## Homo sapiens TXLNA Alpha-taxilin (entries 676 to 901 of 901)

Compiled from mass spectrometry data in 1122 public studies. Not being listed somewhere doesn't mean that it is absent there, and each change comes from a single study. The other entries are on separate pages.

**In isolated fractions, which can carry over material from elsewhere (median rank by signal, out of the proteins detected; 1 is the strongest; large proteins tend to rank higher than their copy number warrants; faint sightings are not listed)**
  colorectal cancer cell lines, culture medium	no. 940 of 4100 (1 study)
  cancer-associated fibroblasts, culture medium	no. 940 of 4100 (1 study)
  BEAS-2B cells, cytoplasm	no. 930 of 3800 (1 study)
  HEK293 cells, Sarkosyl-soluble fraction	no. 900 of 3300 (1 study)
  PANC-1 cells, culture medium	no. 850 of 2800 (1 study)
  fibroblasts, nucleus	no. 1300 of 6600 (1 study)
  fibroblasts, nucleus (Homo sapiens with Murine respirovirus)	no. 1400 of 6600 (1 study)
  MDA-MB-231 cells, cytosol	no. 1100 of 4200 (1 study)
  BLaER1 cells, chromatin	no. 1200 of 4800 (1 study)
  iPSC-derived cardiac fibroblast matrix, decellularized extracellular matrix	no. 1400 of 5700 (1 study)
  RPE1 cells, chromatin	no. 1200 of 4600 (1 study)
  SW480 cells, culture medium	no. 1300 of 5100 (1 study)
  LS1034 cells, culture medium	no. 1400 of 5700 (1 study)
  MDA-MB-231 cells, nucleus	no. 1300 of 4600 (1 study)
  HBEC34-KT cells, culture medium	no. 1400 of 5000 (1 study)
  rhabdomyosarcoma cells, membranes	no. 1300 of 4500 (1 study)
  glioblastoma cells, mitochondria-associated membranes	no. 1900 of 7500 (1 study)
  HEK293F cells, cytoplasm	no. 1700 of 5700 (1 study)
  IMR-90 cells, soluble fraction	no. 1900 of 7100 (1 study)

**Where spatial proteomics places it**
  cytosol	NCI-H1568 cells, NCI-H2009 cells
  cytosol, including cytoskeleton	MCF7 cells, NCI-H322 cells

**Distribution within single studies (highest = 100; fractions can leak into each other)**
  foreskin fibroblasts 100, embryonic stem cells 73, embryoid bodies 55
  foreskin fibroblasts 100, embryonic stem cells 71, embryoid bodies 57
  SD-1 cells 100, HEL92.1.7 cells 95, U-937 cells 84, UT-7 cells 84, down to ML-2 cells 29
  COR-L24 cells 100, SU.86.86 cells 62, KYSE-270 cells 57, TT cells 40
  fractions of trophectoderm stem cells: whole 100, nanovesicles 46, extracellular vesicles 18
  HEK293T cells 100, SK-N-AS cells 72, CAL-33 cells 67, Jurkat cells 48
  HEK293T cells 100, U2OS cells 98, RPE1 cells 81, HCT116 cells 41
  HLE cells 100, HLF cells 97, HuH-6 cells 96, SNU-387 cells 92, down to Hep3B cells 44
  LPS141 cells 100, BLM cells 74, A431 cells 50, SK-MEL-2 cells 49, down to MCF7 cells 27
  PANC-1 cells 100, Panc 10.05 cells 87, MIA PaCa-2 cells 79, SW1990 cells 68, down to AsPC-1 cells 54
  HLE cells 100, HLF cells 96, Huh-6 cells 96, SNU-387 cells 91, down to Hep3B cells 44
  GIN28 cells 100, GIN31 cells 85, GIN8 cells 62, astrocytes 33
  JHOC-5 cells 100, CaOV3 cells 76, OVSAHO cells 69, SK-OV-3 cells 61, down to NIH:OVCAR-3 cells 49
  MOLM-16 cells 100, K562 cells 58, NOMO-1 cells 37
  fractions of HEK293T cells: whole 100, microsomes 85, REEP5-positive ER membrane vesicles 45
  fractions of MDA-MB-231 cells: blebbisomes 100, motile vesicles 56, large extracellular vesicles 33, small extracellular vesicles 26

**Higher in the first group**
  NS1 G184R vs NS1 G184 virus (dsRNA-binding mutant, F103/M106 background) [human A549 cells]: 1.5x (n=6)
  EBV infection (2 days) vs uninfected [primary B cells isolated from human peripheral blood and cultured]: 2.5x (n=3)
  EBV infection (4 days) vs uninfected [primary B cells isolated from human peripheral blood and cultured]: 2.6x (n=3)
  EBV infection (7 days) vs uninfected [primary B cells isolated from human peripheral blood and cultured]: 2.3x (n=3)
  EBV infection (14 days) vs uninfected [primary B cells isolated from human peripheral blood and cultured]: 2x (n=3)
  EBV infection (28 days) vs uninfected [primary B cells isolated from human peripheral blood and cultured]: 1.9x (n=3)
  triple-negative breast tumor vs matched adjacent non-tumor tissue [surgically resected breast tissue from patients with triple-negative breast cancer]: 1.6x (n=9)
  BT-549 triple-negative breast cancer cells vs non-tumorigenic MCF-10A cells [human BT-549 breast cancer cells vs human MCF-10A breast epithelial cells]: 1.6x (n=9)
  SARS-CoV-2 infection (24 h) vs mock [human Calu-3 cells]: 1.6x (n=3)
  hESC-macrophage engraftment vs no macrophages, day 3 [engineered cardiac microtissues from human embryonic stem cell-derived cardiomyocytes and fibroblasts]: 1.5x (n=7)
  colorectal cancer tumor vs adjacent normal tissue [colon tissue from colorectal cancer patients]: 1.8x (n=45)
  25 µM mitragynine (24 h) vs DMSO vehicle [human HT-29 colorectal adenocarcinoma cells]: 1.7x (n=5)
  Crohn's disease vs healthy control [intestinal biopsies (ileum or colon) from newly diagnosed, treatment-naive patients and healthy controls]: 1.9x (n=67)
  JC polyomavirus infection (day 28) vs mock infection [small extracellular vesicles from the supernatant of human iPSC-derived astrocytes]: 1.9x (n=4)
  ATP6V1E1 knockdown vs non-targeting control [lysosomes isolated by Lyso-IP from human K562 CRISPRi cells (total lysosomal extract)]: 1.5x (n=3)
  hepatocellular carcinoma tumor vs adjacent non-tumor tissue [liver tissue from patients with hepatocellular carcinoma]: 1.7x (n=124)
  hepatocellular carcinoma tumor vs matched adjacent non-tumor tissue [liver tissue of hepatocellular carcinoma patients]: 1.6x (n=8)
  M1 macrophages vs monocytes [monocyte-derived myeloid cells from healthy human blood donors vs monocytes from healthy human blood donors]: 5.1x (n=3)
  M2 macrophages vs monocytes [monocyte-derived myeloid cells from healthy human blood donors vs monocytes from healthy human blood donors]: 6.5x (n=3)
  stimulation (anti-CD3/CD28, IL-12, IL-18, 18 h) vs IL-2 only [IL-2 expanded human MAIT cells isolated from blood and cultured]: 1.7x (n=4)
  MDA-MB-231 triple-negative breast cancer cells vs non-tumorigenic MCF-10A cells [human MDA-MB-231 breast cancer cells vs human MCF-10A breast epithelial cells]: 1.6x (n=9)
  SETDB1 knockdown vs control siRNA, both with TGFb1 [conditioned medium of immortalized Duchenne muscular dystrophy human myotubes]: quantified only in siSETDB1 + TGFb (n=3)
  pancreatic ductal adenocarcinoma vs normal [formalin-fixed paraffin-embedded pancreas tissue from people]: 1.5x (n=9)
  48 h after enzymatic dissociation vs undissociated monolayer [human induced pluripotent stem cell-derived retinal pigment epithelium monolayers]: 1.3x (n=3)
  retinoic acid (7 days) vs vehicle [human SH-SY5Y neuroblastoma cells]: 4.8x (n=3)
  leiomyosarcoma vs undifferentiated pleomorphic sarcoma [formalin-fixed paraffin-embedded soft tissue sarcoma tumours from patients]: 1.6x (n=10)
  synovial sarcoma vs undifferentiated pleomorphic sarcoma [formalin-fixed paraffin-embedded soft tissue sarcoma tumours from patients]: 1.6x (n=8)
  IDN-6556 added to TNF plus Smac mimetic (7 h) [culture supernatant of human U937 cells]: 2.4x (n=4)

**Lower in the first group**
  6 Gy irradiation (48 h) vs untreated, in PBRM1 knockout cells [human 1BR3-hTERT immortalized fibroblasts]: 1.4x (n=2)
  3D culture vs 2D culture [human C3A hepatocellular carcinoma cells]: 1.5x (n=3)
  day 120 vs day 0 of differentiation [human cerebral organoids derived from stem cells]: 1.3x (n=4)
  cortical organoids (IDMA medium) vs undifferentiated iPSCs [10-week cortical organoids differentiated from human induced pluripotent stem cells vs human induced pluripotent stem cells (UCLiOO017-A-1 line)]: 4x (n=3)
  cortical organoids (BrainPhys medium) vs undifferentiated iPSCs [10-week cortical organoids differentiated from human induced pluripotent stem cells vs human induced pluripotent stem cells (UCLiOO017-A-1 line)]: 6.5x (n=3)
  doxycycline-induced anti-PRSS35 shRNA vs anti-PRSS35 shRNA without doxycycline (DMSO) [extracellular matrix purified from cultured human dermal fibroblasts with inducible shRNA, treated with sorbitol]: 2x (n=3)
  14 days of differentiation (PBS) vs undifferentiated [human neural stem cells differentiated in culture for 14 days vs human neural stem cells in culture]: 1.5x (n=3)
  30 days of differentiation vs undifferentiated stem cells [human neocortex-derived neuroepithelial stem cell cultures]: 2x (n=3)
  60 days of differentiation vs undifferentiated stem cells [human neocortex-derived neuroepithelial stem cell cultures]: 2x (n=3)
  90 days of differentiation vs undifferentiated stem cells [human neocortex-derived neuroepithelial stem cell cultures]: 2.3x (n=3)
  120 days of differentiation vs undifferentiated stem cells [human neocortex-derived neuroepithelial stem cell cultures]: 2.5x (n=2)
  embryoid body differentiation vs undifferentiated stem cells [embryoid bodies differentiated from human H9 embryonic stem cells vs human H9 embryonic stem cells]: 1.4x (n=3)
  doxycycline-induced EWSR1-FLI1 knockdown vs untreated [human EW-7 Ewing sarcoma cells with doxycycline-inducible EWSR1-FLI1 shRNA]: 1.5x (n=3)
  E326K GCase overexpression vs empty vector [human Flp-In T-REx HEK293 cells inducibly expressing V5-FLAG-tagged GCase or empty vector]: 1.4x (n=2)
  MRPS27 knockout vs wild type [human HEK293 cells]: 2.9x (n=4)
  MRPS31 knockout vs wild type [human HEK293 cells]: 2.9x (n=4)
  14 days on 2D polystyrene vs day 0 [CD34-positive hematopoietic stem cells from mobilized peripheral blood of healthy donors, expanded in vitro]: 1.6x (n=4)
  14 days on 3D PDMS scaffolds vs day 0 [CD34-positive hematopoietic stem cells from mobilized peripheral blood of healthy donors, expanded in vitro]: 1.5x (n=4)
  day 11 vs day 7 of culture [human hematopoietic stem cells cultured ex vivo]: 3x (n=4)
  day 12 of hepatogenic differentiation vs day 0 undifferentiated [human induced pluripotent stem cells undergoing hepatogenic differentiation]: 2.5x (n=4)
  day 12 of HC3X differentiation vs day 0 undifferentiated [human induced pluripotent stem cells undergoing hepatogenic differentiation]: 3.2x (n=4)
  day 20 of HC3X differentiation vs day 0 undifferentiated [human induced pluripotent stem cells undergoing hepatogenic differentiation]: 2.7x (n=4)
  narciclasine (24 h) vs DMSO [human HMC3 microglial cells]: 1.8x (n=3)
  Torin2 (24 h) vs DMSO [human HMC3 microglial cells]: 2.1x (n=3)
  miR-940 overexpression vs control pre-miR transfection [human HT-1080 fibrosarcoma cells]: 2.1x (n=4)
  PSTK knockout vs wild type [human HT-1080 cells]: 2x (n=5)
  ionizing radiation-induced senescence vs proliferating cells [human hTERT RPE-1 retinal pigment epithelial cells]: 1.8x (n=4)
  day 7 vs day 0 of differentiation [human imBMEP-A immortalized bone marrow erythroid progenitor cells]: 3.3x (n=8)
  induced hepatocytes vs iPSCs, both control [induced hepatocytes differentiated from human iPSCs in culture vs human induced pluripotent stem cells]: 1.7x (n=5)
  Ngn2-induced neurons (18 days) vs hiPSCs [human hiPSC-derived Ngn2-induced neurons vs human hiPSCs]: 2.5x (n=2)
  day 2 vs day 0 of neuronal differentiation [H9 human embryonic stem cells differentiating into induced neurons by NGN2 induction]: 1.5x (n=2)
  day 4 vs day 0 of neuronal differentiation [H9 human embryonic stem cells differentiating into induced neurons by NGN2 induction]: 1.5x (n=2)
  day 6 vs day 0 of neuronal differentiation [H9 human embryonic stem cells differentiating into induced neurons by NGN2 induction]: 1.3x (n=2)
  day 8 vs day 0 of neuronal differentiation [H9 human embryonic stem cells differentiating into induced neurons by NGN2 induction]: 1.4x (n=2); this study has 3 more such comparisons
  day 40 neurons vs undifferentiated iPSCs [human iPSC-derived NGN2-induced glial-free excitatory neurons (igNeurons) differentiated from iPSCs]: 2.1x (n=3)
  day 14 of neuronal induction vs undifferentiated iPSCs [human iPSC-derived cells carrying doxycycline-inducible NGN2, cultured feeder-free]: 1.6x (n=3)
  iPSC 201B7 vs parental dermal fibroblasts [human induced pluripotent stem cells 201B7 vs human dermal fibroblasts HDF1388 in culture]: 1.9x (n=3)
  day 60 vs day 5 of maturation, wild type [human iPSC-derived cardiomyocytes]: 7.5x (n=3)
  day 60 vs day 5 of maturation, cTnC D65A mutant [human iPSC-derived cardiomyocytes]: 1.8x (n=3)
  day 7 of neuronal differentiation vs undifferentiated iPSCs [human KOLF2.1J iPSCs differentiated into neurons in culture]: 2x (n=5)
  day 10 of neuronal differentiation vs undifferentiated iPSCs [human KOLF2.1J iPSCs differentiated into neurons in culture]: 2x (n=5)
  day 14 of neuronal differentiation vs undifferentiated iPSCs [human KOLF2.1J iPSCs differentiated into neurons in culture]: 2.2x (n=5)
  day 21 of neuronal differentiation vs undifferentiated iPSCs [human KOLF2.1J iPSCs differentiated into neurons in culture]: 2.8x (n=5)
  day 28 of neuronal differentiation vs undifferentiated iPSCs [human KOLF2.1J iPSCs differentiated into neurons in culture]: 1.6x (n=5)
  day 7 of differentiation vs day 0 iPSCs [human Ff-I01 iPSCs differentiated into hepatocyte-like cells in 2D culture]: 1.9x (n=3)
  day 9 of differentiation vs day 0 iPSCs [human Ff-I01 iPSCs differentiated into hepatocyte-like cells in 2D culture]: 1.8x (n=3)
  day 11 of differentiation vs day 0 iPSCs [human Ff-I01 iPSCs differentiated into hepatocyte-like cells in 2D culture]: 1.6x (n=3)
  day 13 of differentiation vs day 0 iPSCs [human Ff-I01 iPSCs differentiated into hepatocyte-like cells in 2D culture]: 1.5x (n=3)
  day 17 of differentiation vs day 0 iPSCs [human Ff-I01 iPSCs differentiated into hepatocyte-like cells in 2D culture]: 1.6x (n=2)
  100 nM CG-428 (2 h) vs DMSO [human KM-12 colorectal cancer cells]: 1.5x (n=3)
  differentiation day 1 (24 h) vs proliferating myoblasts (day -1) [immortalized human KM155C25 skeletal muscle satellite cells]: 1.6x (n=3)
  differentiation day 2 (48 h) vs proliferating myoblasts (day -1) [immortalized human KM155C25 skeletal muscle satellite cells]: 1.9x (n=3)
  differentiation day 3 (72 h) vs proliferating myoblasts (day -1) [immortalized human KM155C25 skeletal muscle satellite cells]: 1.9x (n=3)
  differentiation day 4 (96 h) vs proliferating myoblasts (day -1) [immortalized human KM155C25 skeletal muscle satellite cells]: 2.1x (n=3)
  compound T (48 h) vs DMSO [human LNCaP cells]: 2x (n=3)
  co-culture with neural progenitor cells vs spheroids alone [human MCF-7 breast cancer cells FACS-sorted from 3D spheroids]: 1.4x (n=4)
  palbociclib (7 days) vs DMSO, in serum-containing medium [human MDA-MB-231 breast cancer cells]: 2.1x (n=2)
  palbociclib (7 days) vs DMSO, serum-free medium for the last 24 h [human MDA-MB-231 breast cancer cells]: 1.5x (n=3)
  palbociclib (7 days) vs DMSO [serum-free culture medium of human MDA-MB-231 breast cancer cells]: 1.5x (n=3)
  day 2 vs day 0 of adipogenic induction, no inhibitor [human mesenchymal stem cells during induced adipogenic differentiation]: 1.6x (n=3)
  100 nM crenolanib vs DMSO control [human MOLM-14 acute myeloid leukemia cells]: 1.3x (n=3)
  crenolanib plus HPI-1 combination vs DMSO control [human MOLM-14 acute myeloid leukemia cells]: 1.3x (n=3)
  CAF-induced MDSC vs immature dendritic cells [monocyte-derived myeloid cells from healthy human blood donors]: 1.8x (n=3)
  day 10 vs day 1 of differentiation, with IGF1 [primary human myotubes differentiated in culture from skeletal muscle myoblasts in serum-free medium]: 1.6x (n=4)
  ALKAL2 with lorlatinib vs ALKAL2 alone, 24 h [human NB1 neuroblastoma cells]: 1.5x (n=2)
  day 120 vs day 40 in hSYN1::dTomato+ neurons [hSYN1::dTomato-positive cells FACS-sorted from telencephalic organoids grown from human H9 dual reporter stem cells]: 1.5x (n=3)
  500 nM brequinar (7 days) vs DMSO [human PaTu-8902 pancreatic cancer cells]: 1.7x (n=3)
  5 uM brequinar (7 days) vs DMSO [human PaTu-8902 pancreatic cancer cells]: 1.6x (n=3)
  compound T (48 h) vs DMSO [human PC3 cells]: 1.7x (n=3)
  doxycycline-induced EWSR1-FLI1 knockdown vs untreated [human RD-ES Ewing sarcoma cells with doxycycline-inducible EWSR1-FLI1 shRNA]: 1.7x (n=3)
  day 3 vs day 0 of neuronal induction, 2D culture [human ReNcell neural stem cells differentiated into neurons]: 1.9x (n=2)
  day 8 vs day 0 of neuronal induction, 2D culture [human ReNcell neural stem cells differentiated into neurons]: 2.2x (n=2)
  day 18 vs day 0 of neuronal induction, 2D culture [human ReNcell neural stem cells differentiated into neurons]: 1.9x (n=2)
  retinoic acid in 3% FBS for 6 days vs undifferentiated [human SH-SY5Y neuroblastoma cells]: 1.5x (n=3)
  differentiation for 10 days vs undifferentiated, wild type [human SH-SY5Y neuroblastoma cells]: 1.6x (n=3)
  PIK3R2 siRNA vs nonspecific siRNA [human SKOV3 ovarian cancer cells]: 1.7x (n=3)
  FB23-2 (8 µM, 24 h) vs DMSO [patient-derived SU-DIPGXIII diffuse midline glioma cells]: 1.8x (n=3)
  hypoxia vs normoxia, both at pH 6.4 [human SW1222 colorectal cancer cells]: 1.6x (n=3)
  acidic pH 6.4 vs pH 7.4, both in hypoxia [human SW1222 colorectal cancer cells]: 1.5x (n=3)
  20 nm ammonium gold nanoparticles (15 µg/mL, 24 h) vs untreated [undifferentiated human THP-1 monocytic cells]: 2.5x (n=3)

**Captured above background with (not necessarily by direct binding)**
  LncPTEN1 RNA pull-down vs control pull-down [RNA pull-downs from human A549 lung cancer cell lysates]: 5.7x (n=3)
  NUDT6 lncRNA pull-down vs control RNA pull-down [biotinylated RNA pull-downs from human aortic smooth muscle cell lysate]: 2.4x (n=6)
  APEX-KCNK3 pull-down vs YFP or empty-vector control [streptavidin pull-downs of biotinylated proteins from human cells expressing APEX constructs]: quantified only in APEX-KCNK3 (n=3)
  biotin labeling vs no biotin, both after bafilomycin A1 pretreatment [streptavidin pull-downs from human cells expressing miniTurbo-OPTN-GFP]: 4.3x (n=4)
  45S rRNA FISH+ labeling vs control [streptavidin pull-downs of biotinylated proteins from fixed human cultured cells]: quantified only in 45S rRNA FISH+ (n=3)
  PHB2-BirA*-Flag pull-down vs BirA*-Flag alone [streptavidin pull-downs from human cultured cells expressing BirA*-Flag fusions]: 3.4x (n=3)
  RNA1.2 sense probe vs antisense probe [lncRNA RAP-MS pull-downs from human foreskin fibroblasts lytically infected with HCMV Toledo]: quantified only in RNA1.2 sense (n=2)
  TurboID-PARP7 pull-down vs parental cells without TurboID [streptavidin pull-downs of biotinylated proteins from human HAP1 cells]: quantified only in TurboID-PARP7 (n=3)
  anti-Protrudin immunoprecipitation vs no-antibody control [immunoprecipitates from DSP-crosslinked human HCT116 cells]: 3.4x (n=3)
  APEX2-CFTR WT pull-down vs non-transfected cells [streptavidin pull-downs of biotinylated proteins from human HEK293 cells]: quantified only in APEX2-CFTR WT (n=3)
  10 µM P4:30 probe vs DMSO without probe [streptavidin pull-downs of probe-labeled proteins from HEK293 cell lysate]: quantified only in P4:30 probe (n=4, technical repeats)
  anti-CCT3 IP vs mock IgG IP, cytoplasmic fraction [pull-downs from the cytoplasmic fraction of DSP-crosslinked human HEK293-F cells]: quantified only in cytoplasm CCT3 (n=4)
  anti-CCT3 IP vs mock IgG IP, nuclear fraction [pull-downs from the nuclear fraction of DSP-crosslinked human HEK293-F cells]: quantified only in nucleus CCT3 (n=4)
  anti-SSBP1 antibody vs control IgG [antibody-guided proximity-labeling pull-downs from human HEK293T cells]: 5.1x (n=3)
  anti-TOMM20 antibody vs control IgG [antibody-guided proximity-labeling pull-downs from human HEK293T cells]: 7.6x (n=3)
  organic solvent extraction of cross-linked nucleic acid-protein complexes vs total cell lysate [human 293T cells]: 6.8x (n=3)
  BioID2-MAP4K4 (N-terminal fusion) pull-down vs BioID2 alone [streptavidin pull-downs of biotinylated proteins from human HEK-293T cells expressing BioID2]: 3.8x (n=3)
  APEX2-SEC12 vs APEX2 alone, in parental cells [human 293T cells expressing APEX2 alone or APEX2-tagged ER exit site components]: 2.4x (n=4)
  APEX2-SEC13 vs APEX2 alone, in parental cells [human 293T cells expressing APEX2 alone or APEX2-tagged ER exit site components]: 2.3x (n=4)
  APEX2-SEC23B vs APEX2 alone, in parental cells [human 293T cells expressing APEX2 alone or APEX2-tagged ER exit site components]: 2.4x (n=4)
  APEX2-SEC24A vs APEX2 alone, in parental cells [human 293T cells expressing APEX2 alone or APEX2-tagged ER exit site components]: 2.7x (n=4); this study has 7 more such comparisons
  APEX2-HspB2 with equimolar HspB3 vs APEX2-NLS control [streptavidin pull-downs of biotinylated proteins from human HEK293T cells]: 4.4x (n=2)
  oligo-pS94-NME1 bait vs pS94-NME1 bait [NME1 pull-downs from human HEK293T cell lysate]: 2.1x (n=4, technical repeats)
  anti-TOPBP1 pull-down vs control IgG pull-down [anti-TOPBP1 or control IgG pull-downs from human HEK293TN cells]: quantified only in TOPBP1 IP (n=9)
  APEX2-CCNF biotinylation with biotin-phenol vs without biotin-phenol [streptavidin pull-downs from human SH-SY5Y cells stably expressing myc-APEX2-CCNF]: 5.9x (n=3)
  poly(I:C) vs poly(C) [nucleic acid affinity pull-downs from lysates of human THP-1 cells]: 3.5x (n=4)
  TRF2 ChIP vs IgG ChIP [anti-telomere-factor ChIP pull-downs of crosslinked chromatin from human U2OS cells]: 2.2x (n=4)
  FRS2-APEX2 pull-down vs FRS2-mNeonGreen no-APEX control, in serum-free medium [streptavidin pull-downs of biotin-phenol-labeled proteins from human UW228 medulloblastoma cells expressing FRS2 fusions]: 2.1x (n=3)

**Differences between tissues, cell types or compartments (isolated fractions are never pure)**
  nucleus vs cytosol, resting cells [Homo sapiens CD4+ T cells]: 3.1x lower (n=3)
  membrane/organelle fraction vs cytosol, resting cells [Homo sapiens CD4+ T cells]: 2.1x lower (n=3)
  isolated cerebral vessels vs bulk cortical tissue [cortical brain tissue of healthy adult humans]: 3.7x lower (n=4)
  nucleus vs cytoplasm in mock-infected cells [Homo sapiens cultured cells]: 2x lower (n=4)
  embryonic stem cells vs foreskin fibroblasts [Homo sapiens]: 2.1x lower (n=3)
  fibroblasts vs iPSCs [Homo sapiens]: 1.5x higher (n=3)
  foreskin fibroblasts vs H9 embryonic stem cells [Homo sapiens]: 1.4x higher (n=3)
  foreskin fibroblasts vs HS980 embryonic stem cells [Homo sapiens]: 1.4x higher (n=3)
  HCT116 vs HCT15 cells, both with BSA vehicle [Homo sapiens]: 1.8x lower (n=6)
  nuclear fraction vs cytoplasmic fraction [Homo sapiens HEK293F cells]: 1.7x lower (n=4)
  microsomes vs cell lysate [human HEK293T cells expressing cleavable epitope-tagged SEC61b]: 1.5x lower (n=3)
  HT-29 cells vs iPSCs [Homo sapiens]: 1.3x higher (n=3)
  MoVes vs small EVs [extracellular vesicles from human MDA-MB-231 breast cancer cells]: 2.3x higher (n=3)
  nucleus vs whole cell input [human neural stem cells]: 1.5x higher (n=4)
  hSYN1::dTomato+ neurons vs SOX2::EGFP+ progenitors at day 90 [Homo sapiens]: 1.3x lower (n=3)
  islets vs exocrine tissue, non-pregnant [Homo sapiens]: 1.6x higher (n=6)
  stroma vs tumor epithelium [Homo sapiens]: 2.1x higher (n=15)
  RKO cells vs iPSCs [Homo sapiens]: 1.5x higher (n=3)
  extracellular vesicles vs whole cell lysate [Homo sapiens trophectoderm stem cells]: 5.1x lower (n=6)

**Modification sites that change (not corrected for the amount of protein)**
  K194 acetylation (P40222): HDAC3 knockout with catalytically inactive HDAC3 vs wild type [human HAP1 cells]: 1.5x lower (n=3)
  K364 acetylation (P40222): MS-275 (3 µM, 24 h) vs untreated [human HAP1 cells]: 1.4x higher (n=3)
  S148 phosphorylation (P40222): 10% serum (10 min) vs untreated [human ML-1 cells]: 74x lower (n=4)
  S148 phosphorylation (P40222): additional 10% serum (10 min) vs untreated [human SU-DHL-4 cells]: 36x higher (n=4)
  S18 phosphorylation (P40222): copanlisib plus subasumstat (24 h) vs vehicle control (24 h) [human pancreatic ductal adenocarcinoma cells]: 2.2x lower (n=3)
  S18 phosphorylation (P40222): kinase-dead DYRK1A(K188R)-SFB vs wild-type DYRK1A-SFB overexpression [human RPE-1 retinal pigment epithelial cells]: 4.1x higher (n=4)
  S18 phosphorylation (P40222): MRTX1257 (72 h) vs DMSO [human SW837 colorectal cancer cells]: 1.8x lower (n=4)
  S19 phosphorylation (P40222): MRTX1257 (72 h) vs DMSO [human SW837 colorectal cancer cells]: 1.4x lower (n=4)
  S495 phosphorylation (P40222): okadaic acid vs untreated [human retinal pigment epithelial cells]: 3x higher (n=3)
  S514 phosphorylation (P40222): 30 min anti-IgM stimulation vs unstimulated, both with DMSO solvent [human BL-2 Burkitt lymphoma cells]: 2.1x higher (n=2)
  S514 phosphorylation (P40222): SCF (30 min) vs untreated [human skin-derived mast cells cultured from skin]: 3x higher (n=3)
  S514 phosphorylation (P40222): SCF (30 min) vs untreated [human skin-derived mast cells cultured from foreskin tissue]: 3x higher (n=3)
  S515 phosphorylation (P40222): hypoxia and glucose deprivation vs normoxia and glucose-replete [human 5637 bladder cancer cells]: 2.1x lower (n=3)
  S515 phosphorylation (P40222): SARS-CoV-2 infection (24 h) vs mock [human A549-ACE2 cells]: 2.1x higher (n=3)
  S515 phosphorylation (P40222): 30 min anti-IgM stimulation vs unstimulated, both with DMSO solvent [human BL-2 Burkitt lymphoma cells]: 1.7x higher (n=2)
  S515 phosphorylation (P40222): 10% serum (10 min) vs untreated [human BT-474 cells]: 1.7x higher (n=4)
  S515 phosphorylation (P40222): MRTX1257 (24 h) vs DMSO [human NCI-H358 lung cancer cells]: 1.8x lower (n=4)
  S515 phosphorylation (P40222): advanced heart failure vs non-failing control [left ventricle myocardium of adult humans]: 1.8x higher (n=8)
  S515 phosphorylation (P40222): 14H SGK inhibitor vs DMSO, both with IGF1 [human HEK293 cells]: 1.4x higher (n=3)
  S515 phosphorylation (P40222): monkeypox virus infection (24 h) vs mock [human foreskin fibroblast HFF-1 cells]: 1.5x higher (n=5)
  S515 phosphorylation (P40222): activation for 15 min vs unstimulated [human Jurkat T cells]: 1.6x higher (n=3)
  S515 phosphorylation (P40222): activation for 6 h vs unstimulated [human Jurkat T cells]: 2x higher (n=3)
  S515 phosphorylation (P40222): activation for 18 h vs unstimulated [human Jurkat T cells]: 2x higher (n=3)
  S515 phosphorylation (P40222): FGF4 (1 h) vs untreated [human MCF-7 breast cancer cells]: 2.5x higher (n=3)
  S515 phosphorylation (P40222): MRTX1257 (24 h) vs DMSO [human MIA PaCa-2 pancreatic cancer cells]: 1.7x lower (n=4)
  S515 phosphorylation (P40222): z-VAD-FMK added to carfilzomib vs carfilzomib alone [human MM.1S multiple myeloma cells]: 4.2x higher (n=3)
  S515 phosphorylation (P40222): brigatinib (2.5 µM, 24 h) vs untreated [human OVCAR-8 ovarian cancer cells]: 1.7x lower (n=3)
  S515 phosphorylation (P40222): 2 µM rosiglitazone vs solvent control [differentiated human SGBS adipocytes at day 12]: 5.3x higher (n=4)
  S515 phosphorylation (P40222): differentiated adipocytes (solvent) vs preadipocytes [differentiated human SGBS adipocytes at day 12 vs human SGBS preadipocytes]: 57x lower (n=4)
  S515 phosphorylation (P40222): SCF (8 min) vs untreated [human skin-derived mast cells cultured from skin]: 3x higher (n=3)
  S515 phosphorylation (P40222): SCF (30 min) vs untreated [human skin-derived mast cells cultured from skin]: 3x higher (n=3)
  S515 phosphorylation (P40222): SCF (8 min) vs untreated [human skin-derived mast cells cultured from foreskin tissue]: 3x higher (n=3)
  S515 phosphorylation (P40222): SCF (30 min) vs untreated [human skin-derived mast cells cultured from foreskin tissue]: 3x higher (n=3)
  S515 phosphorylation (P40222): MRTX1257 (24 h) vs DMSO [human SW837 colorectal cancer cells]: 1.6x lower (n=4)